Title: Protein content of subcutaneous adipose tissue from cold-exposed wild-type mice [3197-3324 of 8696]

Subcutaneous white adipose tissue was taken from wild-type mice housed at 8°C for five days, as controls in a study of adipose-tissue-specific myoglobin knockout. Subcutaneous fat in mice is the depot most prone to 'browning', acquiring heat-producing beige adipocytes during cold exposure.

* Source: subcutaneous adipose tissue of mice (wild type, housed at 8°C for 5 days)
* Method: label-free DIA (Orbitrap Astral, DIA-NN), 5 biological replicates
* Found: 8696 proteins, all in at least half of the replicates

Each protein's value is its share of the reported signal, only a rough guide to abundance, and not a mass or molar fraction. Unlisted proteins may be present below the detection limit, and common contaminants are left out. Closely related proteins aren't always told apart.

3197. Gramd4 – GRAM domain-containing protein 4 [Q8CB44]	14 ppm
3198. Rgp1 – RAB6A-GEF complex partner protein 2 [Q8BHT7]	14 ppm
3199. Coq7 – NADPH-dependent 3-demethoxyubiquinone 3-hydroxylase, mitochondrial [P97478]	14 ppm
3200. Lclat1 – Lysocardiolipin acyltransferase 1 [Q3UN02]	14 ppm
3201. Uqcrh – Cytochrome b-c1 complex subunit 6, mitochondrial [P99028]	14 ppm
3202. Spcs3 – Signal peptidase complex subunit 3 [Q6ZWQ7]	14 ppm
3203. Txnip – Thioredoxin-interacting protein [Q8BG60]	14 ppm
3204. Puf60 – Poly(U)-binding-splicing factor PUF60 [Q3UEB3]	14 ppm
3205. Gys2 – Glycogen [starch] synthase, liver [Q8VCB3]	14 ppm
3206. Frk – Tyrosine-protein kinase FRK [Q922K9]	14 ppm
3207. Sccpdh – Saccharopine dehydrogenase-like oxidoreductase [Q8R127]	14 ppm
3208. Amacr – Alpha-methylacyl-CoA racemase [O09174]	14 ppm
3209. Pfas – Phosphoribosylformylglycinamidine synthase [Q5SUR0]	14 ppm
3210. Banf1 – Barrier-to-autointegration factor [O54962]	14 ppm
3211. Mrpl3 – Large ribosomal subunit protein uL3m [Q99N95]	14 ppm
3212. Bcas3 – BCAS3 microtubule associated cell migration factor [Q8CCN5]	14 ppm
3213. Dock11 – Dedicator of cytokinesis protein 11 [A2AF47]	14 ppm
3214. Rae1 – mRNA export factor [Q8C570]	14 ppm
3215. Tom1 – Target of Myb1 membrane trafficking protein [O88746]	14 ppm
3216. Plekha1 – Pleckstrin homology domain-containing family A member 1 [Q8BUL6]	14 ppm
3217. Map6 – Microtubule-associated protein 6 [Q7TSJ2]	14 ppm
3218. Prkra – Interferon-inducible double-stranded RNA-dependent protein kinase activator A [Q9WTX2]	14 ppm
3219. Psmg1 – Proteasome assembly chaperone 1 [Q9JK23]	14 ppm
3220. Pdia5 – Protein disulfide-isomerase A5 [Q921X9]	14 ppm
3221. Ankle2 – Ankyrin repeat and LEM domain-containing protein 2 [Q6P1H6]	14 ppm
3222. Brox – BRO1 domain-containing protein BROX [Q8K2Q7]	14 ppm
3223. Coq8a – Atypical kinase COQ8A, mitochondrial [Q60936]	14 ppm
3224. Hmgn5 – High mobility group nucleosome-binding domain-containing protein 5 [Q9JL35]	14 ppm
3225. Gulo – L-gulonolactone oxidase [P58710]	14 ppm
3226. Gatm – Glycine amidinotransferase, mitochondrial [Q9D964]	14 ppm
3227. Fam114a2 – Protein FAM114A2 [Q8VE88]	14 ppm
3228. Top1 – DNA topoisomerase 1 [Q04750]	14 ppm
3229. Mbl1 – Mannose-binding protein A [P39039]	14 ppm
3230. Coq4 – Ubiquinone biosynthesis protein COQ4 homolog, mitochondrial [Q8BGB8]	14 ppm
3231. Tbc1d4 – TBC1 domain family member 4 [Q8BYJ6]	14 ppm
3232. Igfals – Insulin-like growth factor-binding protein complex acid labile subunit [P70389]	14 ppm
3233. Napepld – N-acyl-phosphatidylethanolamine-hydrolyzing phospholipase D [Q8BH82]	14 ppm
3234. Lifr – Leukemia inhibitory factor receptor [P42703]	14 ppm
3235. Armc1 – Armadillo repeat-containing protein 1 [Q9D7A8]	14 ppm
3236. Rptor – Regulatory-associated protein of mTOR [Q8K4Q0]	14 ppm
3237. Triobp – TRIO and F-actin-binding protein [Q99KW3]	14 ppm
3238. Tm9sf1 – Transmembrane 9 superfamily member 1 [Q9DBU0]	14 ppm
3239. Calm1/Calm2/Calm3 – Calmodulin-1 [P0DP26]	14 ppm
3240. Ccdc22 – Coiled-coil domain-containing protein 22 [Q9JIG7]	14 ppm
3241. Wdr26 – WD repeat-containing protein 26 [Q8C6G8]	13 ppm
3242. Adcy7 – Adenylate cyclase type 7 [P51829]	13 ppm
3243. Slc27a2 – Long-chain fatty acid transport protein 2 [O35488]	13 ppm
3244. Pkp2 – Plakophilin-2 [Q9CQ73]	13 ppm
3245. Nmnat3 – Nicotinamide/nicotinic acid mononucleotide adenylyltransferase 3 [Q99JR6]	13 ppm
3246. Inpp5d – Phosphatidylinositol 3,4,5-trisphosphate 5-phosphatase 1 [Q9ES52]	13 ppm
3247. Reep6 – Receptor expression-enhancing protein 6 [Q9JM62]	13 ppm
3248. Arhgef2 – Rho guanine nucleotide exchange factor 2 [Q60875]	13 ppm
3249. Sap130 – Histone deacetylase complex subunit SAP130 [Q8BIH0]	13 ppm
3250. Spryd4 – SPRY domain-containing protein 4 [Q91WK1]	13 ppm
3251. Pnn – Pinin [O35691]	13 ppm
3252. Rft1 – Man(5)GlcNAc(2)-PP-dolichol translocation protein RFT1 [Q8C3B8]	13 ppm
3253. Scara3 – Scavenger receptor class A member 3 [Q8C850]	13 ppm
3254. Pde12 – 2',5'-phosphodiesterase 12 [Q3TIU4]	13 ppm
3255. Limd1 – LIM domain-containing protein 1 [Q9QXD8]	13 ppm
3256. Fbxl20 – F-box/LRR-repeat protein 20 [Q9CZV8]	13 ppm
3257. Hs1bp3 – HCLS1-binding protein 3 [Q3TC93]	13 ppm
3258. Mindy1 – Ubiquitin carboxyl-terminal hydrolase MINDY-1 [Q76LS9]	13 ppm
3259. Gpcpd1 – Glycerophosphocholine phosphodiesterase GPCPD1 [Q8C0L9]	13 ppm
3260. Slc25a23 – Mitochondrial adenyl nucleotide antiporter SLC25A23 [Q6GQS1]	13 ppm
3261. Cpb2 – Carboxypeptidase B2 [Q9JHH6]	13 ppm
3262. Smarca4 – SWI/SNF-related matrix-associated actin-dependent regulator of chromatin subfamily A member 4 [Q3TKT4]	13 ppm
3263. Tmcc3 – Transmembrane and coiled-coil domain protein 3 [Q8R310]	13 ppm
3264. Eif2s3y – Eukaryotic translation initiation factor 2 subunit 3, Y-linked [Q9Z0N2]	13 ppm
3265. Rdh7 – Retinol dehydrogenase 7 [O88451]	13 ppm
3266. Crtap – Cartilage-associated protein [Q9CYD3]	13 ppm
3267. Eri3 – ERI1 exoribonuclease 3 [Q8C460]	13 ppm
3268. Kif1c – Kinesin-like protein KIF1C [O35071]	13 ppm
3269. Prpf3 – U4/U6 small nuclear ribonucleoprotein Prp3 [Q922U1]	13 ppm
3270. Scrn2 – Secernin-2 [Q8VCA8]	13 ppm
3271. Cers4 – Ceramide synthase 4 [Q9D6J1]	13 ppm
3272. Stat5b – Signal transducer and activator of transcription 5B [P42232]	13 ppm
3273. Shroom3 – Protein Shroom3 [Q9QXN0]	13 ppm
3274. Tex264 – Testis-expressed protein 264 homolog [E9Q137]	13 ppm
3275. Mical3 – [F-actin]-monooxygenase MICAL3 [Q8CJ19]	13 ppm
3276. Arhgef6 – Rho guanine nucleotide exchange factor 6 [Q8K4I3]	13 ppm
3277. Nup35 – Nucleoporin NUP35 [Q8R4R6]	13 ppm
3278. Fnbp1 – Formin-binding protein 1 [Q80TY0]	13 ppm
3279. Gapvd1 – GTPase-activating protein and VPS9 domain-containing protein 1 [Q6PAR5]	13 ppm
3280. S100a4 – Protein S100-A4 [P07091]	13 ppm
3281. Cask – Peripheral plasma membrane protein CASK [O70589]	13 ppm
3282. Rbm25 – RNA-binding protein 25 [B2RY56]	13 ppm
3283. Adgre5 – Adhesion G protein-coupled receptor E5 [Q9Z0M6]	13 ppm
3284. Wdr59 – GATOR2 complex protein WDR59 [Q8C0M0]	13 ppm
3285. Trrap – Transformation/transcription domain-associated protein [Q80YV3]	13 ppm
3286. Zfpl1 – Zinc finger protein-like 1 [Q9DB43]	13 ppm
3287. Kank1 – KN motif and ankyrin repeat domains 1 [E9Q238]	13 ppm
3288. Son – Protein SON [Q9QX47]	13 ppm
3289. Mthfs – 5-formyltetrahydrofolate cyclo-ligase [Q9D110]	13 ppm
3290. Erbin – Erbin [Q80TH2]	13 ppm
3291. Cmtr1 – Cap-specific mRNA (nucleoside-2'-O-)-methyltransferase 1 [Q9DBC3]	13 ppm
3292. Myl9 – Myosin regulatory light polypeptide 9 [Q9CQ19]	13 ppm
3293. Rbm8a – RNA-binding protein 8A [Q9CWZ3]	13 ppm
3294. Focad – Focadhesin [A2AKG8]	13 ppm
3295. Dennd1a – DENN domain-containing protein 1A [Q8K382]	13 ppm
3296. Mrps6 – Small ribosomal subunit protein bS6m [P58064]	13 ppm
3297. Parp1 – Poly [ADP-ribose] polymerase 1 [P11103]	13 ppm
3298. Tmem230 – Transmembrane protein 230 [Q8CIB6]	13 ppm
3299. Fcho2 – F-BAR domain only protein 2 [Q3UQN2]	13 ppm
3300. Nudcd1 – NudC domain-containing protein 1 [Q6PIP5]	13 ppm
3301. Icam1 – Intercellular adhesion molecule 1 [P13597]	13 ppm
3302. Naprt – Nicotinate phosphoribosyltransferase [Q8CC86]	13 ppm
3303. Myo1e – Unconventional myosin-Ie [E9Q634]	13 ppm
3304. Bax – Apoptosis regulator BAX [Q07813]	13 ppm
3305. Prpsap1 – Phosphoribosyl pyrophosphate synthase-associated protein 1 [Q9D0M1]	13 ppm
3306. Rps6ka4 – Ribosomal protein S6 kinase alpha-4 [Q9Z2B9]	13 ppm
3307. Mfap3 – Microfibril-associated glycoprotein 3 [Q922T2]	13 ppm
3308. Emd – Emerin [O08579]	13 ppm
3309. Acot4 – Peroxisomal succinyl-coenzyme A thioesterase [Q8BWN8]	13 ppm
3310. Pam – Peptidyl-glycine alpha-amidating monooxygenase [P97467]	13 ppm
3311. Snx17 – Sorting nexin-17 [Q8BVL3]	13 ppm
3312. Lsm2 – U6 snRNA-associated Sm-like protein LSm2 [O35900]	13 ppm
3313. Plxnb2 – Plexin-B2 [B2RXS4]	13 ppm
3314. Nudt14 – Uridine diphosphate glucose pyrophosphatase NUDT14 [Q9D142]	13 ppm
3315. Agt – Angiotensinogen [P11859]	13 ppm
3316. P2rx4 – P2X purinoceptor 4 [Q9JJX6]	13 ppm
3317. Cdc16 – Cell division cycle protein 16 homolog [Q8R349]	13 ppm
3318. Stam2 – Signal transducing adapter molecule 2 [O88811]	13 ppm
3319. Ca13 – Carbonic anhydrase 13 [Q9D6N1]	13 ppm
3320. P01630 – Ig kappa chain V-II region 7S34.1	13 ppm
3321. Dnm3 – Dynamin-3 [Q8BZ98]	13 ppm
3322. Lgmn – Legumain [O89017]	13 ppm
3323. Akt1 – RAC-alpha serine/threonine-protein kinase [P31750]	13 ppm
3324. Gar1 – H/ACA ribonucleoprotein complex subunit 1 [Q9CY66]	13 ppm